Title: Proteins of the membrane-enriched fraction of mouse lens

Mouse lenses from wild-type and S100A4-null animals were fractionated, and the membrane-enriched material from both genotypes was analysed together. S100A4 is a calcium-binding protein that binds non-muscle myosin IIA and is plentiful in lens fiber cells. Its loss in mice is linked to late-onset lens opacity.

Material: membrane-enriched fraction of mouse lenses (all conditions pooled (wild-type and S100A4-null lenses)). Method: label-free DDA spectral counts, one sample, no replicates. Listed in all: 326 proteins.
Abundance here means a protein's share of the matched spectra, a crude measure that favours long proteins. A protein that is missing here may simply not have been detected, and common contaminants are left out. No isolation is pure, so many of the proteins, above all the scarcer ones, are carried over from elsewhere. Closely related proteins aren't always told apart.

Cryaa (Alpha-crystallin A chain): 7.2%, annotated in: cytoplasm and nucleus; Crybb2 (Beta-crystallin B2): 3.9%; Cryab (Alpha-crystallin B chain): 3.7%, annotated in: cytoplasm and cytosol; Sptan1 (Spectrin alpha chain, non-erythrocytic 1): 3.1%, annotated in: cytoplasm and cytoskeleton; Bfsp1 (Filensin): 3%, annotated in: cell membrane and cytoplasm; Bfsp2 (Phakinin): 2.9%, annotated in: cell membrane and cytoplasm; Crybb3 (Beta-crystallin B3): 2.8%; Crygc (Gamma-crystallin C): 2.5%; Cryba1 (Beta-crystallin A1): 2.3%; Crybb1 (Beta-crystallin B1): 2.2%; Sptbn1 (Spectrin beta chain, non-erythrocytic 1): 2%, annotated in: cytoplasm and cytoskeleton; Actb (Actin, cytoplasmic 1): 1.8%, annotated in: cytoplasm and cytoskeleton; Gapdh (Glyceraldehyde-3-phosphate dehydrogenase): 1.4%, annotated in: cytoplasm and cytosol; Cryba4 (Beta-crystallin A4): 1.4%; Vim (Vimentin): 1.3%, annotated in: cytoplasm and cytoskeleton; Crygs (Gamma-crystallin S): 1.2%; Cryga (Gamma-crystallin A): 1.2%; Plec (Plectin): 1.1%, annotated in: cytoplasm and cytoskeleton; Cryba2 (Beta-crystallin A2): 1.1%; Eef2 (Elongation factor 2): 1.1%, annotated in: cytoplasm and nucleus; Mip (Lens fiber major intrinsic protein): 1%, annotated in: cell membrane and cell junction; Eef1a1 (Elongation factor 1-alpha 1): 0.99%, annotated in: cytoplasm and nucleus; Ank2 (Ankyrin-2): 0.95%, annotated in: cytoplasm and cytoskeleton; Fabp5 (Fatty acid-binding protein 5): 0.92%, annotated in: cytoplasm and nucleus; Hspa8 (Heat shock cognate 71 kDa protein): 0.87%, annotated in: cytoplasm and melanosome; Dync1h1 (Cytoplasmic dynein 1 heavy chain 1): 0.84%, annotated in: cytoplasm and cytoskeleton; Hsp90ab1 (Heat shock protein HSP 90-beta): 0.74%, annotated in: cytoplasm and melanosome; Pkm (Pyruvate kinase PKM): 0.72%, annotated in: cytoplasm and nucleus; Tuba1a (Tubulin alpha-1A chain): 0.72%, annotated in: cytoplasm and cytoskeleton; Ezr (Ezrin): 0.7%, annotated in: apical cell membrane and cell projection.
Tkt (Transketolase): 0.67%; Lgsn (Lengsin): 0.65%; Hspb1 (Heat shock protein beta-1): 0.65%, annotated in: cytoplasm and nucleus; Tubb2a (Tubulin beta-2A chain): 0.6%, annotated in: cytoplasm and cytoskeleton; Crygb (Gamma-crystallin B): 0.58%; Sptb (Spectrin beta chain, erythrocytic): 0.56%, annotated in: cytoplasm and cytoskeleton; Serbp1 (Plasminogen activator inhibitor 1 RNA-binding protein): 0.55%; Crygd (Gamma-crystallin D): 0.5%; Rpl3 (Large ribosomal subunit protein uL3): 0.46%, annotated in: nucleus and nucleolus; Eno1 (Alpha-enolase): 0.46%, annotated in: cytoplasm and cell membrane; Atp1a1 (Sodium/potassium-transporting ATPase subunit alpha-1): 0.45%, annotated in: cell membrane and basolateral cell membrane; Cct8 (T-complex protein 1 subunit theta): 0.45%, annotated in: cytoplasm and cytoskeleton; Gja8 (Gap junction alpha-8 protein): 0.44%, annotated in: cell membrane and cell junction; Gdi2 (Rab GDP dissociation inhibitor beta): 0.44%, annotated in: cytoplasm and membrane; Arvcf (Splicing regulator ARVCF): 0.44%, annotated in: cell junction and adherens junction; Rps6 (Small ribosomal subunit protein eS6): 0.43%, annotated in: cytoplasm and nucleus; Rps4x (Small ribosomal subunit protein eS4): 0.41%, annotated in: cytoplasm and nucleus; Rps3a (Small ribosomal subunit protein eS1): 0.39%, annotated in: cytoplasm and nucleus; Phgdh (D-3-phosphoglycerate dehydrogenase): 0.38%; Grifin (Grifin): 0.38%; Rps8 (Small ribosomal subunit protein eS8): 0.37%, annotated in: cytoplasm and membrane; Hsp90aa1 (Heat shock protein HSP 90-alpha): 0.36%, annotated in: nucleus and cytoplasm; Gsn (Gelsolin): 0.36%, annotated in: cytoplasm and cytoskeleton; Ppia (Peptidyl-prolyl cis-trans isomerase A): 0.35%, annotated in: cytoplasm and secreted; Rpl5 (Large ribosomal subunit protein uL18): 0.35%, annotated in: cytoplasm and nucleus; Rps27a (Ubiquitin-ribosomal protein eS31 fusion protein): 0.34%, annotated in: cytoplasm and nucleus; Ctnna2 (Catenin alpha-2): 0.34%, annotated in: cell membrane and cytoplasm; Map4 (Microtubule-associated protein 4): 0.33%, annotated in: cytoplasm and cytoskeleton; Ctnnb1 (Catenin beta-1): 0.31%, annotated in: cytoplasm and nucleus; Synm (Synemin): 0.31%, annotated in: cytoplasm and cytoskeleton.
Cdh2 (Cadherin-2): 0.31%, annotated in: cell membrane and sarcolemma; Eif4a1 (Eukaryotic initiation factor 4A-I): 0.31%, annotated in: cytoplasm and perinuclear region; Basp1 (Brain acid soluble protein 1): 0.31%, annotated in: cell membrane and cell projection; Palm2 (Paralemmin-2): 0.3%; Uchl1 (Ubiquitin carboxyl-terminal hydrolase isozyme L1): 0.29%, annotated in: cytoplasm and endoplasmic reticulum; Gstp1 (Glutathione S-transferase P 1): 0.29%, annotated in: cytoplasm and mitochondrion; Uba1 (Ubiquitin-like modifier-activating enzyme 1): 0.28%, annotated in: cytoplasm and mitochondrion; Anxa2 (Annexin A2): 0.28%, annotated in: secreted and extracellular space; Rpl4 (Large ribosomal subunit protein uL4): 0.28%, annotated in: cytoplasm; Ndrg1 (Protein NDRG1): 0.28%, annotated in: cytoplasm and cytosol; Rplp2 (Large ribosomal subunit protein P2): 0.27%; Rpl15 (Large ribosomal subunit protein eL15): 0.27%, annotated in: cytoplasm; Rpl7 (Large ribosomal subunit protein uL30): 0.27%, annotated in: cytoplasm; Rpl26 (Large ribosomal subunit protein uL24): 0.27%, annotated in: cytoplasm; Aldoc (Fructose-bisphosphate aldolase C): 0.27%; Rps7 (Small ribosomal subunit protein eS7): 0.27%, annotated in: cytoplasm and cytoskeleton; Atp5f1b (ATP synthase F(1) complex catalytic subunit beta, mitochondrial): 0.27%, annotated in: mitochondrion; Anxa6 (Annexin A6): 0.27%, annotated in: cytoplasm and melanosome; Rpl7a (Large ribosomal subunit protein eL8): 0.26%, annotated in: cytoplasm; Gja3 (Gap junction alpha-3 protein): 0.26%, annotated in: cell membrane and cell junction; Cotl1 (Coactosin-like protein): 0.26%, annotated in: cytoplasm and cytoskeleton; Cct6a (T-complex protein 1 subunit zeta): 0.26%, annotated in: cytoplasm; Anxa1 (Annexin A1): 0.26%, annotated in: nucleus and cytoplasm; Rpl8 (Large ribosomal subunit protein uL2): 0.26%, annotated in: cytoplasm; Aldh1a1 (Aldehyde dehydrogenase 1A1): 0.26%, annotated in: cytoplasm and cytosol; Cct5 (T-complex protein 1 subunit epsilon): 0.24%, annotated in: cytoplasm and cytoskeleton; Cct3 (T-complex protein 1 subunit gamma): 0.24%, annotated in: cytoplasm; Cltc (Clathrin heavy chain 1): 0.24%, annotated in: cytoplasmic vesicle membrane and membrane; Rps3 (Small ribosomal subunit protein uS3): 0.24%, annotated in: cytoplasm and nucleus; Kpnb1 (Importin subunit beta-1): 0.23%, annotated in: cytoplasm and nucleus.
Epb41 (Protein 4.1): 0.23%; Myo1b (Unconventional myosin-Ib): 0.23%; Rpl6 (Large ribosomal subunit protein eL6): 0.23%, annotated in: cytoplasm and cytosol; Rpl19 (Large ribosomal subunit protein eL19): 0.23%, annotated in: cytoplasm; Fn3krp (Ketosamine-3-kinase): 0.23%; Eif2s3x (Eukaryotic translation initiation factor 2 subunit 3, X-linked): 0.23%, annotated in: cytoplasm and cytosol; Crygf (Gamma-crystallin F): 0.23%; Cct4 (T-complex protein 1 subunit delta): 0.21%, annotated in: cytoplasm and melanosome; Rack1 (Small ribosomal subunit protein RACK1): 0.21%, annotated in: cell membrane and cytoplasm; Rplp0 (Large ribosomal subunit protein uL10): 0.21%, annotated in: nucleus and cytoplasm; Crygn (Gamma-crystallin N): 0.21%; Rps2 (Small ribosomal subunit protein uS5): 0.21%, annotated in: cytoplasm and nucleus; Nap1l4 (Nucleosome assembly protein 1-like 4): 0.21%, annotated in: nucleus and cytoplasm; Eef1g (Elongation factor 1-gamma): 0.2%; Tcp1 (T-complex protein 1 subunit alpha): 0.2%, annotated in: cytoplasm and cytosol; Flot1 (Flotillin-1): 0.2%, annotated in: cell membrane and endosome; Lgals3 (Galectin-3): 0.2%, annotated in: cytoplasm and nucleus; Ube2o ((E3-independent) E2 ubiquitin-conjugating enzyme UBE2O): 0.2%, annotated in: cytoplasm and nucleus; Pa2g4 (Proliferation-associated protein 2G4): 0.2%, annotated in: cytoplasm and nucleus; Pdia6 (Protein disulfide-isomerase A6): 0.2%, annotated in: endoplasmic reticulum and cell membrane; Vcp (Transitional endoplasmic reticulum ATPase): 0.2%, annotated in: cytoplasm and cytosol; Pacsin3 (Protein kinase C and casein kinase II substrate protein 3): 0.2%, annotated in: cytoplasm and cell membrane; Rpl18 (Large ribosomal subunit protein eL18): 0.19%, annotated in: cytoplasm and cytosol; Aldoa (Fructose-bisphosphate aldolase A): 0.19%, annotated in: cytoplasm and myofibril; Hspa5 (Endoplasmic reticulum chaperone BiP): 0.19%, annotated in: endoplasmic reticulum and melanosome; Paics (Bifunctional phosphoribosylaminoimidazole carboxylase/phosphoribosylaminoimidazole succinocarboxamide synthetase): 0.19%; Flot2 (Flotillin-2): 0.17%, annotated in: cell membrane and membrane; Rps11 (Small ribosomal subunit protein uS17): 0.17%, annotated in: cytoplasm and nucleus; Rap1a (Ras-related protein Rap-1A): 0.17%, annotated in: cell membrane and cell junction; Flna (Filamin-A): 0.17%, annotated in: cytoplasm and cell cortex.
Eif3c (Eukaryotic translation initiation factor 3 subunit C): 0.16%, annotated in: cytoplasm; Rpl30 (Large ribosomal subunit protein eL30): 0.16%, annotated in: cytoplasm; Pgm1 (Phosphoglucomutase-1): 0.16%, annotated in: cytoplasm; Eif3a (Eukaryotic translation initiation factor 3 subunit A): 0.16%, annotated in: cytoplasm and cytoskeleton; Abce1 (ATP-binding cassette sub-family E member 1): 0.16%, annotated in: cytoplasm and mitochondrion; Naca (Nascent polypeptide-associated complex subunit alpha, muscle-specific form): 0.16%, annotated in: cytoplasm and nucleus; Pygl (Glycogen phosphorylase, liver form): 0.16%, annotated in: cytoplasm and cytosol; Cct2 (T-complex protein 1 subunit beta): 0.16%, annotated in: cytoplasm; Ass1 (Argininosuccinate synthase): 0.16%, annotated in: cytoplasm and cytosol; Farsa (Phenylalanine--tRNA ligase alpha subunit): 0.15%, annotated in: cytoplasm; Clic5 (Chloride intracellular channel protein 5): 0.15%, annotated in: Golgi and cytoplasm; Gnas (Guanine nucleotide-binding protein G(s) subunit alpha isoforms short): 0.15%, annotated in: cell membrane; Palm (Paralemmin-1): 0.15%, annotated in: cell membrane and cell projection; Rps25 (Small ribosomal subunit protein eS25): 0.15%, annotated in: cytoplasm; Epb41l2 (Band 4.1-like protein 2): 0.15%, annotated in: cytoplasm and cytoskeleton; Rpl28 (Large ribosomal subunit protein eL28): 0.15%, annotated in: cytoplasm; Rpl10 (Large ribosomal subunit protein uL16): 0.15%, annotated in: cytoplasm; Rpl31 (Large ribosomal subunit protein eL31): 0.14%, annotated in: cytoplasm; Pfn1 (Profilin-1): 0.14%, annotated in: cytoplasm and cytoskeleton; Hspg2 (Basement membrane-specific heparan sulfate proteoglycan core protein): 0.14%, annotated in: secreted and extracellular space; Pgk1 (Phosphoglycerate kinase 1): 0.14%, annotated in: cytoplasm and cytosol; Rps15 (Small ribosomal subunit protein uS19): 0.14%, annotated in: cytoplasm; Tpi1 (Triosephosphate isomerase): 0.14%, annotated in: cytoplasm; Vwa5a (von Willebrand factor A domain-containing protein 5A): 0.14%; Actc1 (Actin, alpha cardiac muscle 1): 0.14%, annotated in: cytoplasm and cytoskeleton; Prdx1 (Peroxiredoxin-1): 0.14%, annotated in: cytoplasm; Fasn (Fatty acid synthase): 0.14%, annotated in: cytoplasm and melanosome; Rpl13 (Large ribosomal subunit protein eL13): 0.14%, annotated in: cytoplasm; Rpl23a (Large ribosomal subunit protein uL23): 0.14%, annotated in: cytoplasm and nucleus; Rpsa (Small ribosomal subunit protein uS2): 0.14%, annotated in: cell membrane and cytoplasm.
Wdr1 (WD repeat-containing protein 1): 0.14%, annotated in: cytoplasm and cytoskeleton; Ywhaz (14-3-3 protein zeta/delta): 0.13%, annotated in: cytoplasm and melanosome; Ywhah (14-3-3 protein eta): 0.13%, annotated in: cytoplasm; Anxa4 (Annexin A4): 0.13%, annotated in: zymogen granule membrane; Fkbp3 (Peptidyl-prolyl cis-trans isomerase FKBP3): 0.13%, annotated in: nucleus; Rps14 (Small ribosomal subunit protein uS11): 0.13%, annotated in: cytoplasm and nucleus; Farsb (Phenylalanine--tRNA ligase beta subunit): 0.13%, annotated in: cytoplasm; Rac1 (Ras-related C3 botulinum toxin substrate 1): 0.13%, annotated in: cell membrane and melanosome; Mapk3 (Mitogen-activated protein kinase 3): 0.13%, annotated in: cytoplasm and nucleus; Purb (Transcriptional regulator protein Pur-beta): 0.13%, annotated in: nucleus; Eif3h (Eukaryotic translation initiation factor 3 subunit H): 0.13%, annotated in: cytoplasm; Eno3 (Beta-enolase): 0.12%, annotated in: cytoplasm; Rpl14 (Large ribosomal subunit protein eL14): 0.12%, annotated in: cytoplasm; Eif3i (Eukaryotic translation initiation factor 3 subunit I): 0.12%, annotated in: cytoplasm; Ppib (Peptidyl-prolyl cis-trans isomerase B): 0.12%, annotated in: endoplasmic reticulum and melanosome; Ran (GTP-binding nuclear protein Ran): 0.12%, annotated in: nucleus and cytoplasm; Rpl27a (Large ribosomal subunit protein uL15): 0.12%, annotated in: cytoplasm; Eprs1 (Bifunctional glutamate/proline--tRNA ligase): 0.12%, annotated in: cytoplasm and cytosol; Ipo5 (Importin-5): 0.1%, annotated in: cytoplasm and nucleus; Atp5f1a (ATP synthase F(1) complex subunit alpha, mitochondrial): 0.1%, annotated in: mitochondrion and cell membrane; Cdc42 (Cell division control protein 42 homolog): 0.1%, annotated in: cell membrane and midbody; Pabpc1 (Polyadenylate-binding protein 1): 0.1%, annotated in: cytoplasm and stress granule; Tubb5 (Tubulin beta-5 chain): 0.1%, annotated in: cytoplasm and cytoskeleton; Rps27 (Small ribosomal subunit protein eS27): 0.1%, annotated in: cytoplasm and nucleus; Col4a2 (Collagen alpha-2(IV) chain): 0.1%, annotated in: secreted and extracellular space; Rps19 (Small ribosomal subunit protein eS19): 0.1%, annotated in: cytoplasm and nucleus; Ptpra (Receptor-type tyrosine-protein phosphatase alpha): 0.1%, annotated in: cell membrane and cell junction; Idh1 (Isocitrate dehydrogenase [NADP] cytoplasmic): 0.1%, annotated in: cytoplasm and cytosol; Rps20 (Small ribosomal subunit protein uS10): 0.1%, annotated in: cytoplasm; Akr1a1 (Aldo-keto reductase family 1 member A1): 0.093%, annotated in: cytoplasm and cytosol.
Rps28 (Small ribosomal subunit protein eS28): 0.093%, annotated in: cytoplasm and cytosol; Tbcb (Tubulin-folding cofactor B): 0.093%, annotated in: cytoplasm and cytoskeleton; Rps17 (Small ribosomal subunit protein eS17): 0.093%, annotated in: cytoplasm and nucleus; Btf3l4 (Transcription factor BTF3 homolog 4): 0.093%; Eef1d (Elongation factor 1-delta): 0.093%, annotated in: nucleus; Rps12 (Small ribosomal subunit protein eS12): 0.093%, annotated in: nucleus and nucleolus; H2bc4 (Histone H2B type 1-C/E/G): 0.093%, annotated in: nucleus and chromosome; Nrcam (Neuronal cell adhesion molecule): 0.093%, annotated in: cell membrane and cell projection; Dpysl2 (Dihydropyrimidinase-related protein 2): 0.093%, annotated in: cytoplasm and cytosol; Eif4a2 (Eukaryotic initiation factor 4A-II): 0.093%; Cryz (Quinone oxidoreductase): 0.093%, annotated in: cytoplasm; Rpl11 (Large ribosomal subunit protein uL5): 0.093%, annotated in: nucleus and nucleolus; Rpl12 (Large ribosomal subunit protein uL11): 0.093%, annotated in: cytoplasm; Rpl29 (Large ribosomal subunit protein eL29): 0.093%, annotated in: cytoplasm; Rps16 (Small ribosomal subunit protein uS9): 0.093%, annotated in: cytoplasm and nucleus; Rpl23 (Large ribosomal subunit protein uL14): 0.093%, annotated in: cytoplasm; Cxadr (Coxsackievirus and adenovirus receptor homolog): 0.081%, annotated in: cell membrane and basolateral cell membrane; Ywhag (14-3-3 protein gamma): 0.081%, annotated in: cytoplasm and cytosol; Eif3b (Eukaryotic translation initiation factor 3 subunit B): 0.081%, annotated in: cytoplasm and stress granule; Rps9 (Small ribosomal subunit protein uS4): 0.081%, annotated in: cytoplasm and nucleus; Eif3l (Eukaryotic translation initiation factor 3 subunit L): 0.081%, annotated in: cytoplasm; Gnb1 (Guanine nucleotide-binding protein G(I)/G(S)/G(T) subunit beta-1): 0.081%; Nap1l1 (Nucleosome assembly protein 1-like 1): 0.081%, annotated in: nucleus and cytoplasm; Rhoa (Transforming protein RhoA): 0.081%, annotated in: cell membrane and cytoplasm; Rps24 (Small ribosomal subunit protein eS24): 0.081%, annotated in: cytoplasm and nucleus; Tubb4b (Tubulin beta-4B chain): 0.081%, annotated in: cytoplasm and cytoskeleton; Rplp1 (Large ribosomal subunit protein P1): 0.081%; Psmc4 (26S proteasome regulatory subunit 6B): 0.081%, annotated in: cytoplasm and nucleus; Myh10 (Myosin-10): 0.081%, annotated in: cell projection and lamellipodium; Ywhae (14-3-3 protein epsilon): 0.081%, annotated in: nucleus and cytoplasm.
Pura (Transcriptional activator protein Pur-alpha): 0.081%, annotated in: nucleus; Pygm (Glycogen phosphorylase, muscle form): 0.081%; S100a4 (Protein S100-A4): 0.081%, annotated in: secreted and nucleus; Rps18 (Small ribosomal subunit protein uS13): 0.081%, annotated in: cytoplasm; Pcbp1 (Poly(rC)-binding protein 1): 0.07%, annotated in: nucleus and cytoplasm; Dbnl (Drebrin-like protein): 0.07%, annotated in: cytoplasm and cytoskeleton; H1-4 (Histone H1.4): 0.07%, annotated in: nucleus and chromosome; Metap1 (Methionine aminopeptidase 1): 0.07%, annotated in: cytoplasm; Nsf (Vesicle-fusing ATPase): 0.07%, annotated in: cytoplasm; Rala (Ras-related protein Ral-A): 0.07%, annotated in: cell membrane and cleavage furrow; Rtcb (RNA-splicing ligase RtcB homolog): 0.07%, annotated in: nucleus and cytoplasm; Rpl27 (Large ribosomal subunit protein eL27): 0.07%, annotated in: cytoplasm and cytosol; Rpl21 (Large ribosomal subunit protein eL21): 0.07%, annotated in: cytoplasm and cytosol; Pgam1 (Phosphoglycerate mutase 1): 0.07%; Nxn (Nucleoredoxin): 0.07%, annotated in: cytoplasm and cytosol; Idh2 (Isocitrate dehydrogenase [NADP], mitochondrial): 0.07%, annotated in: mitochondrion; Rpl17 (Large ribosomal subunit protein uL22): 0.07%, annotated in: cytoplasm; Rab2a (Ras-related protein Rab-2A): 0.07%, annotated in: endoplasmic reticulum and melanosome; Arhgdia (Rho GDP-dissociation inhibitor 1): 0.07%, annotated in: cytoplasm; Eif3d (Eukaryotic translation initiation factor 3 subunit D): 0.07%, annotated in: cytoplasm; Cnn3 (Calponin-3): 0.07%; Rpl9 (Large ribosomal subunit protein uL6): 0.07%, annotated in: cytoplasm; Eef1b (Elongation factor 1-beta): 0.07%; Eif1ax (Eukaryotic translation initiation factor 1A, X-chromosomal): 0.058%, annotated in: cytoplasm; Gnai2 (Guanine nucleotide-binding protein G(i) subunit alpha-2): 0.058%, annotated in: cytoplasm and cytoskeleton; Lenep (Lens epithelial cell protein LEP503): 0.058%; Atp5pb (ATP synthase peripheral stalk subunit b, mitochondrial): 0.058%, annotated in: mitochondrion; Ivns1abp (Influenza virus NS1A-binding protein homolog): 0.058%, annotated in: cytoplasm and cytoskeleton; Ncl (Nucleolin): 0.058%, annotated in: nucleus and nucleolus; Prdx2 (Peroxiredoxin-2): 0.058%, annotated in: cytoplasm.
Rpl22 (Large ribosomal subunit protein eL22): 0.058%, annotated in: cytoplasm; Tubb2b (Tubulin beta-2B chain): 0.058%, annotated in: cytoplasm and cytoskeleton; Cars1 (Cysteine--tRNA ligase, cytoplasmic): 0.058%, annotated in: cytoplasm; Rps29 (Small ribosomal subunit protein uS14): 0.058%, annotated in: cytoplasm and cytosol; Dstn (Destrin): 0.058%; Gpd1l (Glycerol-3-phosphate dehydrogenase 1-like protein): 0.058%, annotated in: cytoplasm; Rps15a (Small ribosomal subunit protein uS8): 0.058%, annotated in: cytoplasm and nucleus; Rpl34 (Large ribosomal subunit protein eL34): 0.058%, annotated in: cytoplasm and cytosol; Rpl10a (Large ribosomal subunit protein uL1): 0.058%, annotated in: cytoplasm; Rps21 (Small ribosomal subunit protein eS21): 0.058%, annotated in: cytoplasm and cytosol; Vat1 (Synaptic vesicle membrane protein VAT-1 homolog): 0.058%, annotated in: cytoplasm and mitochondrion; Atp6v1a (V-type proton ATPase catalytic subunit A): 0.058%, annotated in: cytoplasm and cytosol; Kras (GTPase KRas): 0.058%, annotated in: cell membrane and endomembrane system; Ckb (Creatine kinase B-type): 0.058%, annotated in: cytoplasm and cytosol; Eml2 (Echinoderm microtubule-associated protein-like 2): 0.058%, annotated in: cytoplasm and cytoskeleton; Dctn1 (Dynactin subunit 1): 0.058%, annotated in: cytoplasm and cytoskeleton; Bpnt1 (3'(2'),5'-bisphosphate nucleotidase 1): 0.058%; Aqp5 (Aquaporin-5): 0.058%, annotated in: apical cell membrane and cell membrane; Pgls (6-phosphogluconolactonase): 0.058%, annotated in: cytoplasm; Rpl35 (Large ribosomal subunit protein uL29): 0.058%, annotated in: cytoplasm; Rnh1 (Ribonuclease inhibitor): 0.058%, annotated in: cytoplasm and nucleus; Rdx (Radixin): 0.058%, annotated in: cell membrane and cytoplasm; Eif2s1 (Eukaryotic translation initiation factor 2 subunit 1): 0.058%, annotated in: cytoplasm and stress granule; Rps13 (Small ribosomal subunit protein uS15): 0.058%, annotated in: cytoplasm and nucleus; Abcf1 (ATP-binding cassette sub-family F member 1): 0.046%, annotated in: cytoplasm and nucleus; Ncam1 (Neural cell adhesion molecule 1): 0.046%, annotated in: cell membrane; Lim2 (Lens fiber membrane intrinsic protein): 0.046%, annotated in: membrane; Rpl32 (Large ribosomal subunit protein eL32): 0.046%, annotated in: cytoplasm; Prdx5 (Peroxiredoxin-5, mitochondrial): 0.046%, annotated in: mitochondrion and cytoplasm; Atp1b3 (Sodium/potassium-transporting ATPase subunit beta-3): 0.046%, annotated in: apical cell membrane and basolateral cell membrane.
Ppm1f (Protein phosphatase 1F): 0.046%; Bax (Apoptosis regulator BAX): 0.046%, annotated in: mitochondrion and cytoplasm; Blvra (Biliverdin reductase A): 0.046%, annotated in: cytoplasm and cytosol; Capn2 (Calpain-2 catalytic subunit): 0.046%, annotated in: cytoplasm and cell membrane; Caprin1 (Caprin-1): 0.046%, annotated in: cytoplasm and cytoplasmic ribonucleoprotein granule; Eif2a (Eukaryotic translation initiation factor 2A): 0.046%; Eif5a (Eukaryotic translation initiation factor 5A-1): 0.046%, annotated in: cytoplasm and nucleus; Itgb1 (Integrin beta-1): 0.046%, annotated in: cell membrane and cell projection; Lctl (Lactase-like protein): 0.046%, annotated in: endoplasmic reticulum; Anxa5 (Annexin A5): 0.046%; Eif5b (Eukaryotic translation initiation factor 5B): 0.046%, annotated in: cytoplasm; Ywhaq (14-3-3 protein theta): 0.046%, annotated in: cytoplasm; Psmc2 (26S proteasome regulatory subunit 7): 0.046%, annotated in: cytoplasm; Anxa3 (Annexin A3): 0.046%; Ywhab (14-3-3 protein beta/alpha): 0.046%, annotated in: cytoplasm and melanosome; Eif3f (Eukaryotic translation initiation factor 3 subunit F): 0.046%, annotated in: cytoplasm; Gprc5b (G-protein coupled receptor family C group 5 member B): 0.046%, annotated in: cell membrane and cytoplasmic vesicle membrane; Gstm5 (Glutathione S-transferase Mu 5): 0.046%, annotated in: cytoplasm; Kif5b (Kinesin-1 heavy chain): 0.046%, annotated in: cytoplasm and cytoskeleton; Cbr1 (Carbonyl reductase [NADPH] 1): 0.046%, annotated in: cytoplasm; Npepps (Puromycin-sensitive aminopeptidase): 0.046%, annotated in: cytoplasm and cytosol; Rpl24 (Large ribosomal subunit protein eL24): 0.046%, annotated in: cytoplasm; S100a6 (Protein S100-A6): 0.046%, annotated in: nucleus and cytoplasm; Rps27l (Small ribosomal subunit protein eS27-like): 0.035%; Otub1 (Ubiquitin thioesterase OTUB1): 0.035%, annotated in: cytoplasm; Pdia3 (Protein disulfide-isomerase A3): 0.035%, annotated in: endoplasmic reticulum and melanosome; Pebp1 (Phosphatidylethanolamine-binding protein 1): 0.035%, annotated in: cytoplasm; Pfkl (ATP-dependent 6-phosphofructokinase, liver type): 0.035%, annotated in: cytoplasm; Psmb1 (Proteasome subunit beta type-1): 0.035%, annotated in: cytoplasm and nucleus; Rpl13a (Large ribosomal subunit protein uL13): 0.035%, annotated in: cytoplasm.
Stip1 (Stress-induced-phosphoprotein 1): 0.035%, annotated in: cytoplasm and nucleus; Psat1 (Phosphoserine aminotransferase): 0.035%; Msn (Moesin): 0.035%, annotated in: cell membrane and cytoplasm; Tubb6 (Tubulin beta-6 chain): 0.035%, annotated in: cytoplasm and cytoskeleton; Usp5 (Ubiquitin carboxyl-terminal hydrolase 5): 0.035%, annotated in: cytoplasm and stress granule; Usp9x (Ubiquitin carboxyl-terminal hydrolase 9X): 0.035%, annotated in: cytoplasm and cytosol; Vamp3 (Vesicle-associated membrane protein 3): 0.035%, annotated in: early endosome membrane and recycling endosome membrane; Vdac1 (Non-selective voltage-gated ion channel VDAC1): 0.035%, annotated in: mitochondrion and cell membrane; Myh9 (Myosin-9): 0.035%, annotated in: cytoplasm and cytoskeleton; Rpl18a (Large ribosomal subunit protein eL20): 0.035%, annotated in: cytoplasm; Kif1b (Kinesin-like protein KIF1B): 0.035%, annotated in: cytoplasm and cytoskeleton; Hnrnpk (Heterogeneous nuclear ribonucleoprotein K): 0.035%, annotated in: cytoplasm and nucleus; Gclc (Glutamate--cysteine ligase catalytic subunit): 0.035%; Fam49b (Protein FAM49B): 0.035%; Erich5 (Glutamate-rich protein 5): 0.035%; Eif3e (Eukaryotic translation initiation factor 3 subunit E): 0.035%, annotated in: cytoplasm and nucleus; Dync1i1 (Cytoplasmic dynein 1 intermediate chain 1): 0.035%, annotated in: cytoplasm and chromosome; Col4a1 (Collagen alpha-1(IV) chain): 0.035%, annotated in: secreted and extracellular space; Cd44 (CD44 antigen): 0.035%, annotated in: cell membrane and cell projection; Arl3 (ADP-ribosylation factor-like protein 3): 0.035%, annotated in: Golgi and cytoplasm; Aprt (Adenine phosphoribosyltransferase): 0.035%, annotated in: cytoplasm; Actr1a (Alpha-centractin): 0.035%, annotated in: cytoplasm and cytoskeleton; Cct7 (T-complex protein 1 subunit eta): 0.035%, annotated in: cytoplasm; Psma2 (Proteasome subunit alpha type-2): 0.035%, annotated in: cytoplasm and nucleus; Atp1a2 (Sodium/potassium-transporting ATPase subunit alpha-2): 0.035%, annotated in: membrane and cell membrane; Vdac2 (Non-selective voltage-gated ion channel VDAC2): 0.035%, annotated in: mitochondrion and membrane.

Abundant soluble crystallins still lead the list, so this is an enriched fraction and not pure membrane. Fiber-cell membrane proteins are well represented: aquaporin-0 (MIP), connexin 50 (Gja8), Na+/K+-ATPase subunits and the spectrin–ankyrin–protein 4.1 membrane skeleton. Ezrin and the beaded filament proteins filensin and phakinin link this membrane to the cytoskeleton.